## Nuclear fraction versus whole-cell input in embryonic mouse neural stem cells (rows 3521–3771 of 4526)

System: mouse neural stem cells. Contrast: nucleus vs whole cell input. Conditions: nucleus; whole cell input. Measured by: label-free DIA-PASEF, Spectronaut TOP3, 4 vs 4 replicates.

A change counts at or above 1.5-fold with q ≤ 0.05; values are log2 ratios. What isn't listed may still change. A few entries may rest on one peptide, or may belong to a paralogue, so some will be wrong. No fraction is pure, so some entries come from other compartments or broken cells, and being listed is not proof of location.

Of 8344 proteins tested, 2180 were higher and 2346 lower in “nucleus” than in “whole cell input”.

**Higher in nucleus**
symbol,protein,log2_ratio,consistent_replicates,q
Sf1,Splicing factor 1,+0.9,4/4,0.002
Stim2,Stromal interaction molecule 2,+0.9,4/4,0.001
Acvr1b,Activin receptor type-1B,+0.9,3/3,0.004
Add3,Gamma-adducin,+0.9,4/4,0.001
Net1,Neuroepithelial cell-transforming gene 1 protein,+0.9,4/4,0.01
Tmem63b,Mechanosensitive cation channel TMEM63B,+0.9,4/4,0.03
Gtpbp3,"5-taurinomethyluridine-[tRNA] synthase subunit GTPB3, mitochondrial",+0.9,3/3,0.02
Ift80,Intraflagellar transport protein 80 homolog,+0.9,4/4,0.002
Desi2,Deubiquitinase DESI2,+0.9,3/3,0.004
Gpr180,Integral membrane protein GPR180,+0.9,2/2,0.009
Nop16,Nucleolar protein 16,+0.9,4/4,0.005
Ppp2r3c,Serine/threonine-protein phosphatase 2A regulatory subunit B'' subunit gamma,+0.9,4/4,0.005
Kri1,Protein KRI1 homolog,+0.9,4/4,0.02
Olfml3,Olfactomedin-like protein 3,+0.9,3/3,0.04
Tenm3,Teneurin-3,+0.9,4/4,0.0005
Vrk2,Serine/threonine-protein kinase VRK2,+0.9,4/4,0.002
Dlg3,Disks large homolog 3,+0.8,4/4,0.0005
Mtfr2,Mitochondrial fission regulator 2,+0.8,3/3,0.009
Znf445,Zinc finger protein 445,+0.8,4/4,0.002
Mrpl27,Large ribosomal subunit protein bL27m,+0.8,4/4,0.003
Podxl,Podocalyxin,+0.8,4/4,0.001
Esco2,N-acetyltransferase ESCO2,+0.8,4/4,0.004
Pole,DNA polymerase epsilon catalytic subunit A,+0.8,4/4,0.0009
Sts,Steryl-sulfatase,+0.8,2/2,0.01
Arhgap11a,Rho GTPase-activating protein 11A,+0.8,4/4,0.003
Haus2,HAUS augmin-like complex subunit 2,+0.8,4/4,0.02
Hsd17b12,Very-long-chain 3-oxoacyl-CoA reductase,+0.8,4/4,0.0002
Tfdp1,Transcription factor Dp-1,+0.8,4/4,0.0005
Spcs1,Signal peptidase complex subunit 1,+0.8,4/4,0.01
Mtdh,Protein LYRIC,+0.8,4/4,0.007
Cirbp,Cold-inducible RNA-binding protein,+0.8,4/4,0.003
Reep2,Receptor expression-enhancing protein 2,+0.8,4/4,0.0004
Nup188,Nucleoporin NUP188,+0.8,4/4,0.002
Aff4,AF4/FMR2 family member 4,+0.8,4/4,0.002
Klhl2,Kelch-like protein 2,+0.8,4/4,0.02
Nfatc3,"Nuclear factor of activated T-cells, cytoplasmic 3",+0.8,4/4,0.003
Slc7a5,Large neutral amino acids transporter small subunit 1,+0.8,4/4,0.0004
Alg6,"Dolichyl pyrophosphate Man9GlcNAc2 alpha-1,3-glucosyltransferase",+0.8,3/3,0.02
Fezf2,Fez family zinc finger protein 2,+0.8,4/4,0.003
Zbtb18,Zinc finger and BTB domain-containing protein 18,+0.8,4/4,0.0002
Stim1,Stromal interaction molecule 1,+0.8,4/4,0.004
Cdh11,Cadherin-11,+0.8,4/4,0.0003
Mmp15,Matrix metalloproteinase-15,+0.8,4/4,0.001
Selenoi,Ethanolaminephosphotransferase 1,+0.8,4/4,0.01
Pot1,Protection of telomeres protein 1,+0.8,4/4,0.008
Mcts1,Malignant T-cell-amplified sequence 1,+0.8,4/4,0.003
Sp9,Transcription factor Sp9,+0.8,4/4,0.008
Cript,Cysteine-rich PDZ-binding protein,+0.8,4/4,0.01
P3h2,Prolyl 3-hydroxylase 2,+0.8,4/4,0.002
Tcp1,T-complex protein 1 subunit alpha,+0.8,4/4,0.003
Mmp14,Matrix metalloproteinase-14,+0.8,4/4,0.001
Ncl,Nucleolin,+0.8,4/4,0.008
Pacsin3,Protein kinase C and casein kinase II substrate protein 3,+0.8,4/4,0.004
Sf3b5,Splicing factor 3B subunit 5,+0.8,4/4,0.005
Sec61b,Protein transport protein Sec61 subunit beta,+0.8,4/4,0.0007
Smpd3,Sphingomyelin phosphodiesterase 3,+0.8,4/4,0.01
Itga2,Integrin alpha-2,+0.8,4/4,0.009
Rbm27,RNA-binding protein 27,+0.8,4/4,0.0004
Ddost,Dolichyl-diphosphooligosaccharide--protein glycosyltransferase 48 kDa subunit,+0.8,4/4,0.003
Frzb,Secreted frizzled-related protein 3,+0.8,4/4,0.005
Ttbk2,Tau-tubulin kinase 2,+0.8,4/4,0.0003
Sh3d19,SH3 domain-containing protein 19,+0.8,4/4,0.01
Ddrgk1,DDRGK domain-containing protein 1,+0.8,4/4,0.003
Tek,Angiopoietin-1 receptor,+0.8,3/3,0.05
Syf2,Pre-mRNA-splicing factor SYF2,+0.8,4/4,0.006
Ap2a2,AP-2 complex subunit alpha-2,+0.8,4/4,0.001
Q9CR55,UPF0547 protein C16orf87 homolog,+0.8,3/3,0.03
Pard3,Partitioning defective 3 homolog,+0.8,4/4,0.002
Mrpl51,Large ribosomal subunit protein mL51,+0.8,4/4,0.02
Taf1d,TATA box-binding protein-associated factor RNA polymerase I subunit D,+0.8,4/4,0.01
Prpf31,U4/U6 small nuclear ribonucleoprotein Prp31,+0.8,4/4,0.001
Antxr1,Anthrax toxin receptor 1,+0.8,4/4,0.008
Ppih,Peptidyl-prolyl cis-trans isomerase H,+0.8,4/4,0.002
Nectin3,Nectin-3,+0.8,4/4,0.0007
Arhgef15,Rho guanine nucleotide exchange factor 15,+0.8,3/3,0.05
Nsmce2,E3 SUMO-protein ligase NSE2,+0.8,4/4,0.002
Sumf1,Formylglycine-generating enzyme,+0.8,4/4,0.01
Emc2,ER membrane protein complex subunit 2,+0.8,4/4,0.003
Acsl5,Long-chain-fatty-acid--CoA ligase 5,+0.8,4/4,0.002
Tmco1,Calcium load-activated calcium channel,+0.8,4/4,0.002
Ppil4,Peptidyl-prolyl cis-trans isomerase-like 4,+0.8,4/4,0.0007
Pcbp2,Poly(rC)-binding protein 2,+0.8,4/4,0.0005
Ep300,Histone acetyltransferase p300,+0.8,4/4,0.002
Tomm40l,Mitochondrial import receptor subunit TOM40B,+0.8,3/3,0.04
Colgalt2,Procollagen galactosyltransferase 2,+0.8,4/4,0.01
Aim2,Interferon-inducible protein AIM2,+0.8,4/4,0.005
Slc27a1,Long-chain fatty acid transport protein 1,+0.8,4/4,0.002
Pagr1a,PAXIP1-associated glutamate-rich protein 1A,+0.8,4/4,0.02
Hivep1,Zinc finger protein 40,+0.8,4/4,0.02
Fen1,Flap endonuclease 1,+0.8,4/4,0.0009
Lsm6,U6 snRNA-associated Sm-like protein LSm6,+0.8,4/4,0.002
Cldn5,Claudin-5,+0.8,3/3,0.008
Mogs,Mannosyl-oligosaccharide glucosidase,+0.8,4/4,0.004
Acbd5,Acyl-CoA-binding domain-containing protein 5,+0.8,4/4,0.007
Ccdc134,Coiled-coil domain-containing protein 134,+0.8,4/4,0.001
Cd47,Leukocyte surface antigen CD47,+0.8,4/4,0.0008
Micos13,MICOS complex subunit MIC13,+0.8,4/4,0.001
Bzw2,eIF5-mimic protein 1,+0.8,4/4,0.02
Cyp46a1,Cholesterol 24-hydroxylase,+0.8,4/4,0.008
Rbm14,RNA-binding protein 14,+0.8,4/4,0.002
Rcc2,Protein RCC2,+0.8,4/4,0.001
Slc27a2,Long-chain fatty acid transport protein 2,+0.8,4/4,0.02
Nkap,NF-kappa-B-activating protein,+0.8,4/4,0.02
Dsn1,Kinetochore-associated protein DSN1 homolog,+0.8,4/4,0.0005
Nsun4,5-cytosine rRNA methyltransferase NSUN4,+0.8,4/4,0.005
Znf281,Zinc finger protein 281,+0.8,4/4,0.003
Traf4,TNF receptor-associated factor 4,+0.8,4/4,0.002
Nf2,Merlin,+0.8,4/4,0.0005
Ubn2,Ubinuclein-2,+0.8,4/4,0.03
Pimreg,Protein PIMREG,+0.8,4/4,0.004
Prr14,Proline-rich protein 14,+0.8,4/4,0.008
Rbm4,RNA-binding protein 4,+0.8,4/4,0.01
Znf768,Zinc finger protein 768,+0.8,4/4,0.006
Nat14,Probable N-acetyltransferase 14,+0.8,4/4,0.004
Cdt1,DNA replication factor Cdt1,+0.8,4/4,0.001
Zfp809,Zinc finger protein 809,+0.8,4/4,0.05
Tgif2,Homeobox protein TGIF2,+0.8,4/4,0.004
Mks1,Tectonic-like complex member MKS1,+0.8,4/4,0.03
Alkbh5,RNA demethylase ALKBH5,+0.8,4/4,0.0005
Actr8,Actin-related protein 8,+0.8,4/4,0.002
Ikbip,Inhibitor of nuclear factor kappa-B kinase-interacting protein,+0.8,4/4,0.003
Adgra3,Adhesion G protein-coupled receptor A3,+0.8,4/4,0.003
Morf4l2,Mortality factor 4-like protein 2,+0.8,4/4,0.0005
Plod3,Multifunctional procollagen lysine hydroxylase and glycosyltransferase LH3,+0.8,4/4,0.004
Nepro,Nucleolus and neural progenitor protein,+0.8,4/4,0.003

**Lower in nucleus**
gene,description,log2_ratio,consistent_replicates,q
Dcaf10,DDB1- and CUL4-associated factor 10,-1.0,3/3,0.01
Ctsb,Cathepsin B,-1.0,4/4,0.007
Samd4b,Protein Smaug homolog 2,-1.0,4/4,0.0003
Rad51c,DNA repair protein RAD51 homolog 3,-1.0,3/3,0.03
Tceal3,Transcription elongation factor A protein-like 3,-1.0,3/3,0.007
Rps29,Small ribosomal subunit protein uS14,-1.0,4/4,0.003
Pkn1,Serine/threonine-protein kinase N1,-1.0,4/4,0.0008
Pdpk1,3-phosphoinositide-dependent protein kinase 1,-1.0,4/4,0.0001
Tyw3,tRNA wybutosine-synthesizing protein 3 homolog,-1.0,4/4,0.002
Tmem43,Transmembrane protein 43,-1.0,4/4,0.001
Tbc1d1,TBC1 domain family member 1,-1.0,4/4,0.002
Rgl2,Ral guanine nucleotide dissociation stimulator-like 2,-1.0,4/4,0.003
Bcas3,BCAS3 microtubule associated cell migration factor,-1.0,4/4,0.001
Ppp2r5e,Serine/threonine-protein phosphatase 2A 56 kDa regulatory subunit epsilon isoform,-1.0,4/4,0.0003
Lgmn,Legumain,-1.0,4/4,0.03
Ddx6,Probable ATP-dependent RNA helicase DDX6,-1.0,4/4,0.0006
Arhgdib,Rho GDP-dissociation inhibitor 2,-1.0,3/3,0.002
Stxbp5,Syntaxin-binding protein 5,-1.0,2/2,0.05
Lclat1,Lysocardiolipin acyltransferase 1,-1.0,4/4,0.001
Sesn3,Sestrin-3,-1.0,3/3,0.004
Shank3,SH3 and multiple ankyrin repeat domains protein 3,-1.0,4/4,0.008
Cdh12,Cadherin-12,-1.0,2/2,0.02
Fem1b,Protein fem-1 homolog B,-1.0,4/4,0.0006
Mapre3,Microtubule-associated protein RP/EB family member 3,-1.0,4/4,0.001
Dctn6,Dynactin subunit 6,-1.0,4/4,0.0004
Stk26,Serine/threonine-protein kinase 26,-1.0,4/4,0.002
Scyl2,SCY1-like protein 2,-1.0,4/4,0.007
Bid,BH3-interacting domain death agonist,-1.0,2/2,0.008
Vps26b,Vacuolar protein sorting-associated protein 26B,-1.0,4/4,0.0002
Chmp2b,Charged multivesicular body protein 2b,-1.0,4/4,0.002
Eya3,Protein phosphatase EYA3,-1.0,4/4,0.0004
Mplkip,M-phase-specific PLK1-interacting protein,-1.0,3/3,0.008
Mrtfa,Myocardin-related transcription factor A,-1.0,4/4,0.002
Dhdh,"Trans-1,2-dihydrobenzene-1,2-diol dehydrogenase",-1.0,2/2,0.006
Mydgf,Myeloid-derived growth factor,-1.0,4/4,0.02
Vps37a,Vacuolar protein sorting-associated protein 37A,-1.0,4/4,0.002
Cnot8,CCR4-NOT transcription complex subunit 8,-1.0,4/4,0.0006
Strn3,Striatin-3,-1.0,4/4,0.0006
Tab1,TGF-beta-activated kinase 1 and MAP3K7-binding protein 1,-1.0,4/4,0.0002
Atg2a,Autophagy-related protein 2 homolog A,-1.0,2/2,0.01
Atg2b,Autophagy-related protein 2 homolog B,-1.0,4/4,0.005
Arhgap35,Rho GTPase-activating protein 35,-1.0,4/4,9e-05
Etnk1,Ethanolamine kinase 1,-1.0,3/3,0.02
Ybx3,Y-box-binding protein 3,-1.0,4/4,0.002
Snx3,Sorting nexin-3,-1.0,4/4,0.002
Lrrc57,Leucine-rich repeat-containing protein 57,-1.0,4/4,0.004
Glt8d1,Glycosyltransferase 8 domain-containing protein 1,-1.0,4/4,0.01
Nfkb1,Nuclear factor NF-kappa-B p105 subunit,-1.0,4/4,0.002
Tubb5,Tubulin beta-5 chain,-1.0,4/4,0.0009
Sox9,Transcription factor SOX-9,-1.0,4/4,0.0008
Ttc9c,Tetratricopeptide repeat protein 9C,-1.0,4/4,0.03
Dzip3,E3 ubiquitin-protein ligase DZIP3,-1.0,4/4,0.002
Dnaja1,DnaJ homolog subfamily A member 1,-1.0,4/4,0.0002
Rps26,Small ribosomal subunit protein eS26,-1.0,4/4,0.0005
Mapre2,Microtubule-associated protein RP/EB family member 2,-1.0,4/4,0.0002
Cttn,Src substrate cortactin,-1.0,4/4,0.0005
Gapvd1,GTPase-activating protein and VPS9 domain-containing protein 1,-1.0,4/4,0.0005
Tgs1,Trimethylguanosine synthase,-1.0,4/4,0.0004
Npc2,NPC intracellular cholesterol transporter 2,-1.0,4/4,0.006
Rps12,Small ribosomal subunit protein eS12,-1.0,4/4,0.001
Gemin8,Gem-associated protein 8,-1.0,4/4,0.002
Mettl25,Probable methyltransferase-like protein 25,-1.0,2/2,0.04
Dtl,Denticleless protein homolog,-1.0,4/4,0.0002
Dip2a,Disco-interacting protein 2 homolog A,-1.0,4/4,0.001
Tox3,TOX high mobility group box family member 3,-1.0,4/4,0.02
Dennd6a,Protein DENND6A,-1.0,4/4,9e-05
Grip1,Glutamate receptor-interacting protein 1,-1.0,4/4,0.0005
Eif4g1,Eukaryotic translation initiation factor 4 gamma 1,-1.0,4/4,0.0003
Smg7,Nonsense-mediated mRNA decay factor SMG7,-1.0,4/4,0.001
Brsk2,Serine/threonine-protein kinase BRSK2,-1.0,4/4,0.001
Prkd2,Serine/threonine-protein kinase D2,-1.0,4/4,0.0007
Zc3h15,Zinc finger CCCH domain-containing protein 15,-0.9,4/4,0.0003
Snx8,Sorting nexin-8,-0.9,4/4,0.004
Ist1,IST1 homolog,-0.9,4/4,0.0006
Larp4,La-related protein 4,-0.9,4/4,0.001
Anxa3,Annexin A3,-0.9,4/4,0.002
Elp3,Elongator complex protein 3,-0.9,4/4,0.0001
Fam91a1,Protein FAM91A1,-0.9,4/4,0.0003
Snap91,Clathrin coat assembly protein AP180,-0.9,4/4,0.006
Ubxn2b,UBX domain-containing protein 2B,-0.9,3/3,0.01
G3bp2,Ras GTPase-activating protein-binding protein 2,-0.9,4/4,0.008
Me1,NADP-dependent malic enzyme,-0.9,4/4,0.009
Rab6b,Ras-related protein Rab-6B,-0.9,4/4,0.008
Rab3gap2,Rab3 GTPase-activating protein non-catalytic subunit,-0.9,4/4,0.0005
Tgfbrap1,Transforming growth factor-beta receptor-associated protein 1,-0.9,3/3,0.02
Tmem163,Transmembrane protein 163,-0.9,4/4,0.02
Haus7,HAUS augmin-like complex subunit 7,-0.9,4/4,0.0003
Nln,"Neurolysin, mitochondrial",-0.9,4/4,0.0008
Ankrd49,Ankyrin repeat domain-containing protein 49,-0.9,2/2,0.02
Rab14,Ras-related protein Rab-14,-0.9,4/4,0.001
Rnf10,E3 ubiquitin-protein ligase RNF10,-0.9,2/2,0.02
Hip1r,Huntingtin-interacting protein 1-related protein,-0.9,3/3,0.003
Rngtt,mRNA-capping enzyme,-0.9,4/4,0.0005
FAM120A,Constitutive coactivator of PPAR-gamma-like protein 1,-0.9,4/4,0.0003
Rps27,Small ribosomal subunit protein eS27,-0.9,4/4,0.0007
Cops7b,COP9 signalosome complex subunit 7b,-0.9,4/4,0.0003
Paat,ATPase PAAT,-0.9,4/4,0.0006
Rps25,Small ribosomal subunit protein eS25,-0.9,4/4,0.002
Znf428,Zinc finger protein 428,-0.9,4/4,0.005
Vwa5a,von Willebrand factor A domain-containing protein 5A,-0.9,4/4,0.003
Selenof,Selenoprotein F,-0.9,4/4,0.02
Eif2s1,Eukaryotic translation initiation factor 2 subunit 1,-0.9,4/4,0.0003
Ddx11,ATP-dependent DNA helicase DDX11,-0.9,4/4,0.001
Scyl1,N-terminal kinase-like protein,-0.9,4/4,0.01
Katnip,Katanin-interacting protein,-0.9,4/4,0.04
Osbp,Oxysterol-binding protein 1,-0.9,4/4,0.001
Spc25,Kinetochore protein Spc25,-0.9,4/4,0.001
Rbx1,E3 ubiquitin-protein ligase RBX1,-0.9,4/4,0.0005
Fbxl16,F-box/LRR-repeat protein 16,-0.9,2/2,0.03
Rpl14,Large ribosomal subunit protein eL14,-0.9,4/4,0.005
Trim32,E3 ubiquitin-protein ligase TRIM32,-0.9,4/4,0.003
Clstn1,Calsyntenin-1,-0.9,4/4,0.004
Sar1b,Small COPII coat GTPase SAR1B,-0.9,4/4,0.02
Snapin,SNARE-associated protein Snapin,-0.9,4/4,0.0006
Zc2hc1a,Zinc finger C2HC domain-containing protein 1A,-0.9,4/4,0.009
Rad51,DNA repair protein RAD51 homolog 1,-0.9,4/4,0.0002
Katnb1,Katanin p80 WD40 repeat-containing subunit B1,-0.9,4/4,0.0005
Sv2a,Synaptic vesicle glycoprotein 2A,-0.9,3/3,0.007
Arhgap12,Rho GTPase-activating protein 12,-0.9,4/4,0.0003
Zer1,Protein zer-1 homolog,-0.9,4/4,0.0005
Gtf2e2,General transcription factor IIE subunit 2,-0.9,4/4,6e-05
Arpc5l,Actin-related protein 2/3 complex subunit 5-like protein,-0.9,4/4,0.0001
Map3k20,Mitogen-activated protein kinase kinase kinase 20,-0.9,2/2,0.02
Zfp69,Zinc finger protein 69,-0.9,3/3,0.02
Vdac3,Non-selective voltage-gated ion channel VDAC3,-0.9,4/4,0.008
Diablo,Diablo IAP-binding mitochondrial protein,-0.9,4/4,0.006